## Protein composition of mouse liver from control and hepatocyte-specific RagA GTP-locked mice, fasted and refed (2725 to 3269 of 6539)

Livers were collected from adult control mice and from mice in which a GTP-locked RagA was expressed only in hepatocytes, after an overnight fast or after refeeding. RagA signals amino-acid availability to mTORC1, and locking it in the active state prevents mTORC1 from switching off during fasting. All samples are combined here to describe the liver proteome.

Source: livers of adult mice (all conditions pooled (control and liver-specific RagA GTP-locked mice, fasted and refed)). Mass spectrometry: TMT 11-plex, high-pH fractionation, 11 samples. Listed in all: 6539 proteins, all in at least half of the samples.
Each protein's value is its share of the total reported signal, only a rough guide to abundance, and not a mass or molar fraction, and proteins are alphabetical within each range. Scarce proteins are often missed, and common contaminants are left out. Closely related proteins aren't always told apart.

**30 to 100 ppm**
Aamp Angio-associated migratory protein
Aasdhppt L-aminoadipate-semialdehyde dehydrogenase-phosphopantetheinyl transferase
Abcb6 ATP-binding cassette sub-family B member 6
Abcd1 ATP-binding cassette sub-family D member 1
Abhd2 Monoacylglycerol lipase ABHD2
Abhd3 Phospholipase ABHD3
Abi1 Abl interactor 1
Abraxas2 BRISC complex subunit Abraxas 2
Actl6a Actin-like protein 6A
Actr1b Beta-centractin
Adck5 Uncharacterized aarF domain-containing protein kinase 5
Adpgk ADP-dependent glucokinase
Afg1l AFG1-like ATPase
Agfg2 Arf-GAP domain and FG repeat-containing protein 2
Ago1 Protein argonaute-1
Agrn Agrin
Ahsa2 Activator of 90 kDa heat shock protein ATPase homolog 2
Akr1e2 1,5-anhydro-D-fructose reductase
Alg2 Alpha-1,3/1,6-mannosyltransferase ALG2
Alyref THO complex subunit 4
Amy1 Alpha-amylase 1
Ankrd28 Serine/threonine-protein phosphatase 6 regulatory ankyrin repeat subunit A
Anp32b Acidic leucine-rich nuclear phosphoprotein 32 family member B
Apoc1 Apolipoprotein C-I
Appl1 DCC-interacting protein 13-alpha
Arfgap3 ADP-ribosylation factor GTPase-activating protein 3
Arfip1 Arfaptin-1
Arhgap1 Rho GTPase-activating protein 1
Arhgap12 Rho GTPase-activating protein 12
Arhgap17 Rho GTPase-activating protein 17
Arhgef10l Rho guanine nucleotide exchange factor 10-like protein
Arih1 E3 ubiquitin-protein ligase ARIH1
Arl1 ADP-ribosylation factor-like protein 1
Arl3 ADP-ribosylation factor-like protein 3
Armc1 Armadillo repeat-containing protein 1
Armh3 Armadillo-like helical domain-containing protein 3
Arsb Arylsulfatase B
Atp6v0c V-type proton ATPase 16 kDa proteolipid subunit c
Atp6v0d1 V-type proton ATPase subunit d 1
Atp7b Copper-transporting ATPase 2
Atpaf1 ATP synthase mitochondrial F1 complex assembly factor 1
Atrx Transcriptional regulator ATRX
B4galnt1 Beta-1,4 N-acetylgalactosaminyltransferase 1
Babam2 BRISC and BRCA1-A complex member 2
Bcas2 Pre-mRNA-splicing factor SPF27
Bcr Breakpoint cluster region protein
Bnip3 BCL2/adenovirus E1B 19 kDa protein-interacting protein 3
Bola1 BolA-like protein 1
Brcc3 Lys-63-specific deubiquitinase BRCC36
Brox BRO1 domain-containing protein BROX
Bzw2 eIF5-mimic protein 1
C8b Complement component C8 beta chain
C8g Complement component C8 gamma chain
Ca8 Carbonic anhydrase-related protein
Cab39l Calcium-binding protein 39-like
Camk2d Calcium/calmodulin-dependent protein kinase type II subunit delta
Capg Macrophage-capping protein
Capns1 Calpain small subunit 1
Carm1 Histone-arginine methyltransferase CARM1
Cbr3 Carbonyl reductase [NADPH] 3
Ccdc9 Coiled-coil domain-containing protein 9
Cd163 Scavenger receptor cysteine-rich type 1 protein M130
Cd302 CD302 antigen
Cd5l CD5 antigen-like
Cda Cytidine deaminase
Cdc73 Parafibromin
Cdh1 Cadherin-1
Cdh5 Cadherin-5
Cdk11b Cyclin-dependent kinase 11B
Cdkn2aip CDKN2A-interacting protein
Cds2 Phosphatidate cytidylyltransferase 2
Ceacam1 Cell adhesion molecule CEACAM1
Cers2 Ceramide synthase 2
Cfdp1 Craniofacial development protein 1
Chac2 Putative glutathione-specific gamma-glutamylcyclotransferase 2
Chchd6 MICOS complex subunit Mic25
Chmp1a Charged multivesicular body protein 1a
Chmp3 Charged multivesicular body protein 3
Chmp5 Charged multivesicular body protein 5
Chtop Chromatin target of PRMT1 protein
Chuk Inhibitor of nuclear factor kappa-B kinase subunit alpha
Ciao1 Probable cytosolic iron-sulfur protein assembly protein CIAO1
Ciao3 Cytosolic iron-sulfur assembly component 3
Cideb Lipid transferase CIDEB
Clec2d C-type lectin domain family 2 member D
Cmpk2 UMP-CMP kinase 2, mitochondrial
Cnot2 CCR4-NOT transcription complex subunit 2
Cnpy3 Protein canopy homolog 3
Cnrip1 CB1 cannabinoid receptor-interacting protein 1
Cog2 Conserved oligomeric Golgi complex subunit 2
Cog8 Conserved oligomeric Golgi complex subunit 8
Copz1 Coatomer subunit zeta-1
Cox15 Heme A synthase COX15
Cpsf3 Cleavage and polyadenylation specificity factor subunit 3
Creld1 Protein disulfide isomerase Creld1
Crnkl1 Crooked neck-like protein 1
Crp C-reactive protein
Csnk2a2 Casein kinase II subunit alpha'
Csnk2b Casein kinase II subunit beta
Cstf1 Cleavage stimulation factor subunit 1
Cstf3 Cleavage stimulation factor subunit 3
Ctif CBP80/20-dependent translation initiation factor
Ctnnbl1 Beta-catenin-like protein 1
Ctps1 CTP synthase 1
Ctsl Procathepsin L
Ctss Cathepsin S
Cul4b Cullin-4B
Cybb NADPH oxidase 2
Cyp4f13 Cytochrome P450 CYP4F13
Cyp4f15 Cyp4f15 protein
Cyrib CYFIP-related Rac1 interactor B
D2hgdh D-2-hydroxyglutarate dehydrogenase, mitochondrial
Daam1 Disheveled-associated activator of morphogenesis 1
Dapk1 Death-associated protein kinase 1
Dcaf8 DDB1- and CUL4-associated factor 8
Dcn Decorin
Dcun1d1 DCN1-like protein 1
Ddrgk1 DDRGK domain-containing protein 1
Ddx18 ATP-dependent RNA helicase DDX18
Ddx27 Probable ATP-dependent RNA helicase DDX27
Derl2 Derlin-2
Dgat1 Diacylglycerol O-acyltransferase 1
Dhodh Dihydroorotate dehydrogenase (quinone), mitochondrial
Dhrs3 Short-chain dehydrogenase/reductase 3
Dhx38 DEAH (Asp-Glu-Ala-His) box polypeptide 38
Dido1 Death-inducer obliterator 1
Dip2a Disco-interacting protein 2 homolog A
Dmxl1 DmX-like protein 1
Dnajb1 DnaJ homolog subfamily B member 1
Dnajb2 DnaJ homolog subfamily B member 2
Dnajc1 DnaJ homolog subfamily C member 1
Dock1 Dedicator of cytokinesis protein 1
Drg1 Developmentally-regulated GTP-binding protein 1
Dtymk Thymidylate kinase
Dus3l tRNA-dihydrouridine(47) synthase [NAD(P)(+)]-like
Dusp3 Dual specificity protein phosphatase 3
Ebna1bp2 Probable rRNA-processing protein EBP2
Eif3k Eukaryotic translation initiation factor 3 subunit K
Eif4e2 Eukaryotic translation initiation factor 4E type 2
Eloc Elongin-C
Elovl2 Very long chain fatty acid elongase 2
Emc3 ER membrane protein complex subunit 3
Emd Emerin
Epn1 Epsin-1
Ergic1 Endoplasmic reticulum-Golgi intermediate compartment protein 1
Erh Enhancer of rudimentary homolog
Ermp1 Endoplasmic reticulum metallopeptidase 1
Evi5 Ecotropic viral integration site 5 protein
Exoc3 Exocyst complex component 3
Exosc7 Exosome complex exonuclease RRP42
F10 Coagulation factor X
F11r Junctional adhesion molecule A
Fam107b Protein FAM107B
Fam234a Protein FAM234A
Fars2 Phenylalanine--tRNA ligase, mitochondrial
Fas Tumor necrosis factor receptor superfamily member 6
Fbxo6 F-box only protein 6
Fcgrt IgG receptor FcRn large subunit p51
Fcsk L-fucose kinase
Fdft1 Squalene synthase
Ferry3 FERRY endosomal RAB5 effector complex subunit 3
Fhip2a FHF complex subunit HOOK interacting protein 2A
Foxk1/Foxk2 Forkhead box protein K1
Foxred1 FAD-dependent oxidoreductase domain-containing protein 1
Gadd45gip1 Large ribosomal subunit protein mL64
Galns N-acetylgalactosamine-6-sulfatase
Gba1 Lysosomal acid glucosylceramidase
Gcc1 GRIP and coiled-coil domain-containing protein 1
Gdap2 Ganglioside-induced differentiation-associated protein 2
Gfus GDP-L-fucose synthase
Ggct Gamma-glutamylcyclotransferase
Ggt5 Glutathione hydrolase 5 proenzyme
Ghitm Growth hormone-inducible transmembrane protein
Gimap8 GTPase IMAP family member 8
Git2 ARF GTPase-activating protein GIT2
Glce D-glucuronyl C5-epimerase
Gm4794 Sulfotransferase
Gm5478 Predicted pseudogene 5478
Gmds GDP-mannose 4,6 dehydratase
Gmpr2 GMP reductase 2
Gnl1 Guanine nucleotide-binding protein-like 1
Gns N-acetylglucosamine-6-sulfatase
Golga7 Golgin subfamily A member 7
Gosr1 Golgi SNAP receptor complex member 1
Gpaa1 GPI-anchor transamidase component GPAA1
Gpat3 Glycerol-3-phosphate acyltransferase 3
Gpkow G-patch domain and KOW motifs-containing protein
Gpx3 Glutathione peroxidase 3
Grb14 Growth factor receptor-bound protein 14
Gsk3a Glycogen synthase kinase-3 alpha
Gtf2f1 General transcription factor IIF subunit 1
Guk1 Guanylate kinase
Heatr5b HEAT repeat-containing protein 5B
Hfe Hereditary hemochromatosis protein homolog
Hk3 Hexokinase-3
Hmgn1 Non-histone chromosomal protein HMG-14
Hook1 Protein Hook homolog 1
Hpn Serine protease hepsin
Hspa13 Heat shock 70 kDa protein 13
Hspa14 Heat shock 70 kDa protein 14
Hspb8 Heat shock protein beta-8
Hspbp1 Hsp70-binding protein 1
Iba57 Iron-sulfur cluster assembly factor IBA57, mitochondrial
Ibtk Inhibitor of Bruton tyrosine kinase
Ifit3 Interferon-induced protein with tetratricopeptide repeats 3
Ighg2c Ig gamma-2A chain C region secreted form
Ikbkb Inhibitor of nuclear factor kappa-B kinase subunit beta
Il16 Pro-interleukin-16
Il1rap Interleukin-1 receptor accessory protein
Ilf2 Interleukin enhancer-binding factor 2
Ilkap Integrin-linked kinase-associated serine/threonine phosphatase 2C
Inpp5d Phosphatidylinositol 3,4,5-trisphosphate 5-phosphatase 1
Ints1 Integrator complex subunit 1
IntS13 Integrator complex subunit 13
Itga9 Integrin alpha-9
Itgal Integrin alpha-L
Itgav Integrin alpha-V
Itgb3 Integrin beta-3
Kctd12 BTB/POZ domain-containing protein KCTD12
Klhdc4 Kelch domain-containing protein 4
Kng2 Kininogen 2
Krt7 Keratin, type II cytoskeletal 7
Lamc1 Laminin subunit gamma-1
Lancl1 Glutathione S-transferase LANCL1
Larp7 La-related protein 7
Lgals3bp Galectin-3-binding protein
Lias Lipoyl synthase, mitochondrial
Lin7a Protein lin-7 homolog A
Lipe Hormone-sensitive lipase
Lipt1 Lipoyl amidotransferase LIPT1, mitochondrial
Lmf2 Lipase maturation factor 2
Lpcat3 Lysophospholipid acyltransferase 5
Lsg1 Large subunit GTPase 1 homolog
Luc7l3 Luc7-like protein 3
Lzic Protein LZIC
M6pr Cation-dependent mannose-6-phosphate receptor
Macroh2a2 Core histone macro-H2A.2
Mad1l1 Mitotic spindle assembly checkpoint protein MAD1
Magix PDZ domain-containing protein MAGIX
Maip1 m-AAA protease-interacting protein 1, mitochondrial
Man1b1 Endoplasmic reticulum mannosyl-oligosaccharide 1,2-alpha-mannosidase
Map1s Microtubule-associated protein 1S
Map7 Ensconsin
Mapre3 Microtubule-associated protein RP/EB family member 3
Marcks Myristoylated alanine-rich C-kinase substrate
Mark2 Serine/threonine-protein kinase MARK2
Mcu Calcium uniporter protein, mitochondrial
Mesd LRP chaperone MESD
Met Hepatocyte growth factor receptor
Mgam Maltase-glucoamylase
Mgst1 Microsomal glutathione S-transferase 1
Mib1 E3 ubiquitin-protein ligase MIB1
Mif Macrophage migration inhibitory factor
Miga2 Mitoguardin 2
Mlst8 Target of rapamycin complex subunit LST8
Mlx Max-like protein X
Mms19 MMS19 nucleotide excision repair protein homolog
Mospd2 Motile sperm domain-containing protein 2
Mroh1 Maestro heat-like repeat-containing protein family member 1
Mrpl15 Large ribosomal subunit protein uL15m
Mrpl22 Large ribosomal subunit protein uL22m
Mrpl24 Large ribosomal subunit protein uL24m
Mrpl27 Large ribosomal subunit protein bL27m
Mrpl4 Large ribosomal subunit protein uL4m
Mrpl43 Large ribosomal subunit protein mL43
Mrpl45 Large ribosomal subunit protein mL45
Mrpl53 Large ribosomal subunit protein mL53
Mrps11 Small ribosomal subunit protein uS11m
Mrps28 Small ribosomal subunit protein bS1m
Mrto4 mRNA turnover protein 4 homolog
Msr1 Macrophage scavenger receptor types I and II
Msrb2 Methionine-R-sulfoxide reductase B2, mitochondrial
Msto1 Protein misato homolog 1
Mt-Cyb Cytochrome b
Mtfp1 Mitochondrial fission process protein 1
Mtnd4 NADH-ubiquinone oxidoreductase chain 4
Mtpap Poly(A) RNA polymerase, mitochondrial
Mtss1 Protein MTSS 1
Myo5b Unconventional myosin-Vb
Myof Myoferlin
Naa16 N-alpha-acetyltransferase 16, NatA auxiliary subunit
Naa25 N-alpha-acetyltransferase 25, NatB auxiliary subunit
Naa35 N-alpha-acetyltransferase 35, NatC auxiliary subunit
Naalad2 N-acetylated-alpha-linked acidic dipeptidase 2
Napg Gamma-soluble NSF attachment protein
Nars2 Asparaginyl-tRNA synthetase
Nasp Nuclear autoantigenic sperm protein
Ncbp1 Nuclear cap-binding protein subunit 1
Ncoa5 Nuclear receptor coactivator 5
Ncor1 Nuclear receptor corepressor 1
Ndst1 Bifunctional heparan sulfate N-deacetylase/N-sulfotransferase 1
Ndufb6 NADH dehydrogenase [ubiquinone] 1 beta subcomplex subunit 6
Ndufb8 NADH dehydrogenase [ubiquinone] 1 beta subcomplex subunit 8, mitochondrial
Ndufc2 NADH dehydrogenase [ubiquinone] 1 subunit C2
Nectin1 Nectin-1
Nek7 Serine/threonine-protein kinase Nek7
Nelfe Negative elongation factor E
Nfia Nuclear factor 1 A-type
Nfu1 NFU1 iron-sulfur cluster scaffold homolog, mitochondrial
Ngef Ephexin-1
Ngp Neutrophilic granule protein
Nhsl3 NHS-like protein 3
Nid1 Nidogen-1
Nostrin Nostrin
Npc1 NPC intracellular cholesterol transporter 1
Nptn Neuroplastin
Nt5c 5'(3')-deoxyribonucleotidase, cytosolic type
Nt5e 5'-nucleotidase
Nubpl Iron-sulfur cluster transfer protein NUBPL
Nudt3 Diphosphoinositol polyphosphate phosphohydrolase 1
Nudt4 Diphosphoinositol polyphosphate phosphohydrolase 2
Nup107 Nuclear pore complex protein Nup107
Nup54 Nuclear pore complex protein Nup54
Nvl Nuclear valosin-containing protein-like
Osbpl2 Oxysterol-binding protein-related protein 2
Osgep tRNA N6-adenosine threonylcarbamoyltransferase
Ostf1 Osteoclast-stimulating factor 1
Paip1 Polyadenylate-binding protein-interacting protein 1
Pald1 Paladin
Pam16 Mitochondrial import inner membrane translocase subunit TIM16
Paqr9 Membrane progesterone receptor epsilon
Parp12 Protein mono-ADP-ribosyltransferase PARP12
Pcbd2 Pterin-4-alpha-carbinolamine dehydratase 2
Pck2 Phosphoenolpyruvate carboxykinase [GTP], mitochondrial
Pdcd5 Programmed cell death protein 5
Pde12 2',5'-phosphodiesterase 12
Pdk4 [Pyruvate dehydrogenase (acetyl-transferring)] kinase isozyme 4, mitochondrial
Pea15 Astrocytic phosphoprotein PEA-15
Pecam1 Platelet endothelial cell adhesion molecule
Pelo Protein pelota homolog
Pes1 Pescadillo homolog
Pex3 Peroxisomal biogenesis factor 3
Pgap1 GPI inositol-deacylase
Pgm2l1 Glucose 1,6-bisphosphate synthase
Phactr4 Phosphatase and actin regulator 4
Phf5a PHD finger-like domain-containing protein 5A
Pik3c2a Phosphatidylinositol 4-phosphate 3-kinase C2 domain-containing subunit alpha
Pitpnc1 Cytoplasmic phosphatidylinositol transfer protein 1
Pkn1 Serine/threonine-protein kinase N1
Pla2g15 Lysosomal phospholipase A and acyltransferase
Plbd2 Putative phospholipase B-like 2
Pld3 5'-3' exonuclease PLD3
Pld4 5'-3' exonuclease PLD4
Plin5 Perilipin-5
Pmvk Phosphomevalonate kinase
Pon2 Serum paraoxonase/arylesterase 2
Ppan Suppressor of SWI4 1 homolog
Ppfia1 Ppfia1 protein
Ppfibp1 Liprin-beta-1
Ppp1cb Serine/threonine-protein phosphatase PP1-beta catalytic subunit
Ppp1r10 Serine/threonine-protein phosphatase 1 regulatory subunit 10
Ppp2r1b Serine/threonine-protein phosphatase 2A 65 kDa regulatory subunit A beta isoform
Ppp2r5e Serine/threonine-protein phosphatase 2A 56 kDa regulatory subunit epsilon isoform
Ppp4r2 Serine/threonine-protein phosphatase 4 regulatory subunit 2
Ppp6c Serine/threonine-protein phosphatase 6 catalytic subunit
Pqbp1 Polyglutamine-binding protein 1
Prkab1 5'-AMP-activated protein kinase subunit beta-1
Prkca Protein kinase C alpha type
Prmt1 Protein arginine N-methyltransferase 1
Prmt5 Protein arginine N-methyltransferase 5
Prune1 Exopolyphosphatase PRUNE1
Psap Prosaposin
Ptdss1 Phosphatidylserine synthase 1
Ptpmt1 Phosphatidylglycerophosphatase and protein-tyrosine phosphatase 1
Ptpn1 Tyrosine-protein phosphatase non-receptor type 1
Ptprc Receptor-type tyrosine-protein phosphatase C
Ptprk Receptor-type tyrosine-protein phosphatase kappa
Pttg1ip Pituitary tumor-transforming gene 1 protein-interacting protein
Pxmp2 Peroxisomal membrane protein 2
Pxmp4 Peroxisomal membrane protein 4
Rab30 Ras-related protein Rab-30
Rab3gap1 Rab3 GTPase-activating protein catalytic subunit
Rab4a Ras-related protein Rab-4A
Rabgap1 Rab GTPase-activating protein 1
Rabgap1l Rab GTPase-activating protein 1-like
Rabl3 Rab-like protein 3
Rad21 Double-strand-break repair protein rad21 homolog
Raf1 RAF proto-oncogene serine/threonine-protein kinase
Ralgapa2 Ral GTPase-activating protein subunit alpha-2
Rap1gds1 Rap1 GTPase-GDP dissociation stimulator 1
Raver1 Ribonucleoprotein PTB-binding 1
Rbbp6 E3 ubiquitin-protein ligase RBBP6
Rbm12 RNA-binding protein 12
Rbm17 Splicing factor 45
Rbm22 Pre-mRNA-splicing factor RBM22
Rbm27 RNA-binding protein 27
Rbm3 RNA-binding protein 3
Rbm42 RNA-binding protein 42
Rdh13 Retinol dehydrogenase 13
Reep6 Receptor expression-enhancing protein 6
Relch RAB11-binding protein RELCH
Rheb GTP-binding protein Rheb
Rhot2 Mitochondrial Rho GTPase 2
Rnase4 Ribonuclease 4
Rnaset2b/Rnaset2a Ribonuclease T2-B
Rnf114 E3 ubiquitin-protein ligase RNF114
Rnf40 E3 ubiquitin-protein ligase BRE1B
Rnmt mRNA cap guanine-N(7) methyltransferase
Rpa1 Replication protein A 70 kDa DNA-binding subunit
Rpap3 RNA polymerase II-associated protein 3
Rpf2 Ribosome production factor 2 homolog
Rpl36a Large ribosomal subunit protein eL42
Rpl37a Large ribosomal subunit protein eL43
Rps29 Small ribosomal subunit protein uS14
Rptor Regulatory-associated protein of mTOR
Rragc Ras-related GTP-binding protein C
Rrm1 Ribonucleoside-diphosphate reductase large subunit
Rtn1 Reticulon-1
Rufy1 RUN and FYVE domain-containing protein 1
Sap18 Histone deacetylase complex subunit SAP18
Saraf Store-operated calcium entry-associated regulatory factor
Saysd1 SAYSvFN domain-containing protein 1
Sbf1 Myotubularin-related protein 5
Scamp1 Secretory carrier-associated membrane protein 1
Scfd2 Sec1 family domain-containing protein 2
Sco1 Protein SCO1 homolog, mitochondrial
Scyl1 N-terminal kinase-like protein
Sdhc Succinate dehydrogenase cytochrome b560 subunit, mitochondrial
Sdr39u1 Epimerase family protein SDR39U1
Serhl Serine hydrolase-like protein
Serpina10 Protein Z-dependent protease inhibitor
Serpinf1 Pigment epithelium-derived factor
Sf3a2 Splicing factor 3A subunit 2
Sfn 14-3-3 protein sigma
Sgk2 Serine/threonine-protein kinase Sgk2
Sh3bgrl Adapter Sh3bgrl
Sh3glb1 Endophilin-B1
Shc1 SHC-transforming protein 1
Slc10a1 Hepatic sodium/bile acid cotransporter
Slc16a1 Monocarboxylate transporter 1
Slc25a24 Mitochondrial adenyl nucleotide antiporter SLC25A24
Slc2a9 Solute carrier family 2, facilitated glucose transporter member 9
Slc33a1 Acetyl-coenzyme A transporter 1
Slc37a4 Solute carrier family 37 (Glucose-6-phosphate transporter), member 4
Slc38a3 Sodium-coupled neutral amino acid transporter 3
Slc4a1ap Solute carrier family 4 (anion exchanger), member 1, adaptor protein
Slirp SRA stem-loop-interacting RNA-binding protein, mitochondrial
Smap1 Stromal membrane-associated protein 1
Smarca4 SWI/SNF-related matrix-associated actin-dependent regulator of chromatin subfamily A member 4
Smchd1 Structural maintenance of chromosomes flexible hinge domain-containing protein 1
Smg1 Serine/threonine-protein kinase SMG1
Smpd4 Sphingomyelin phosphodiesterase 4
Smu1 WD40 repeat-containing protein SMU1
Snap23 Synaptosomal-associated protein 23
Snap29 Synaptosomal-associated protein 29
Snrpg Small nuclear ribonucleoprotein G
Snx12 Sorting nexin-12
Snx3 Sorting nexin-3
Sowahc Ankyrin repeat domain-containing protein SOWAHC
Spcs3 Signal peptidase complex subunit 3
Sqle Squalene monooxygenase
Srp14 Signal recognition particle 14 kDa protein
Srr Serine racemase
Srrm1 Serine/arginine repetitive matrix protein 1
Srsf5 Serine/arginine-rich splicing factor 5
Srsf6 Serine/arginine-rich splicing factor 6
Srsf7 Serine/arginine-rich splicing factor 7
Ssr1 Translocon-associated protein subunit alpha
Ssr3 Translocon-associated protein subunit gamma
St3gal5 Lactosylceramide alpha-2,3-sialyltransferase
Stag2 Cohesin subunit SA-2
Stard7 StAR-related lipid transfer protein 7, mitochondrial
Stk24 Serine/threonine-protein kinase 24
Stk38 Serine/threonine-protein kinase 38
Strn3 Striatin-3
Stub1 E3 ubiquitin-protein ligase CHIP
Stx4 Syntaxin-4
Stx5 Syntaxin-5
Sult5a1 Sulfotransferase
Surf1 Surfeit locus protein 1
Swap70 Switch-associated protein 70
Syk Tyrosine-protein kinase SYK
Synj1 Synaptojanin-1
Tanc1 Protein TANC1
Tapbpl Tapasin-related protein
Tapt1 Transmembrane anterior posterior transformation protein 1
Tatdn1 Deoxyribonuclease TATDN1
Tbc1d5 TBC1 domain family member 5
Tbl1xr1 F-box-like/WD repeat-containing protein TBL1XR1
Tcirg1 V-type proton ATPase subunit a
Tdrd7 Tudor domain-containing protein 7
Tf Serotransferrin
Tfb1m Dimethyladenosine transferase 1, mitochondrial
Tgfbi Transforming growth factor-beta-induced protein ig-h3
Tgfbrap1 Transforming growth factor-beta receptor-associated protein 1
Tha1 L-threonine aldolase
Thnsl1 Threonine synthase-like 1
Thyn1 Thymocyte nuclear protein 1
Timm29 Mitochondrial import inner membrane translocase subunit Tim29
Tlcd4 TLC domain-containing protein 4
Tmem135 Transmembrane protein 135
Tmem205 Transmembrane protein 205
Tmem256 Transmembrane protein 256
Tmem38b Trimeric intracellular cation channel type B
Tmtc3 Protein O-mannosyl-transferase TMTC3
Tns3 Tensin-3
Tpd52 Tumor protein D52
Trabd TraB domain-containing protein
Trappc12 Trafficking protein particle complex subunit 12
Trappc4 Trafficking protein particle complex subunit 4
Tsg101 Tumor susceptibility gene 101 protein
Tsnax Translin-associated protein X
Ttc39b Tetratricopeptide repeat protein 39B
Ttll12 Tubulin--tyrosine ligase-like protein 12
Tubb6 Tubulin beta-6 chain
Twf2 Twinfilin-2
Txlna Alpha-taxilin
Txn2 Thioredoxin, mitochondrial
Uba7 Ubiquitin-like modifier-activating enzyme 7
Ubl4a Ubiquitin-like protein 4A
Uck1 Uridine-cytidine kinase 1
Ufc1 Ubiquitin-fold modifier-conjugating enzyme 1
Uqcrh Cytochrome b-c1 complex subunit 6, mitochondrial
Urad 2-oxo-4-hydroxy-4-carboxy-5-ureidoimidazoline decarboxylase
Use1 Vesicle transport protein USE1
Usp16 Ubiquitin carboxyl-terminal hydrolase 16
Usp39 Ubiquitin carboxyl-terminal hydrolase 39
Usp8 Ubiquitin carboxyl-terminal hydrolase 8
Utp14a U3 small nucleolar RNA-associated protein 14 homolog A
Utp20 Small subunit processome component 20 homolog
Vav1 Proto-oncogene vav
Vnn1 Pantetheinase
Vps18 Vacuolar protein sorting-associated protein 18 homolog
Vps25 Vacuolar protein-sorting-associated protein 25
Vps33a Vacuolar protein sorting-associated protein 33A
Vps33b Vacuolar protein sorting-associated protein 33B
Vps51 Vacuolar protein sorting-associated protein 51 homolog
Vps52 Vacuolar protein sorting-associated protein 52 homolog
Vps53 Vacuolar protein sorting-associated protein 53 homolog
Vrk1 Serine/threonine-protein kinase VRK1
Vwf von Willebrand factor
Wbp2 WW domain-binding protein 2
Wdfy3 WD repeat and FYVE domain-containing protein 3
Wdr18 WD repeat-containing protein 18
Wdr26 WD repeat-containing protein 26
Wdr33 pre-mRNA 3' end processing protein WDR33
Wdr91 WD repeat-containing protein 91
Xab2 Pre-mRNA-splicing factor SYF1
Xpnpep3 Xaa-Pro aminopeptidase 3
Xpot Exportin-T
Ythdf3 YTH domain-containing family protein 3
Yy1/Yy2 Transcriptional repressor protein YY1
Zcchc8 Zinc finger CCHC domain-containing protein 8
Znf622 Cytoplasmic 60S subunit biogenesis factor ZNF622
Zpr1 Zinc finger protein ZPR1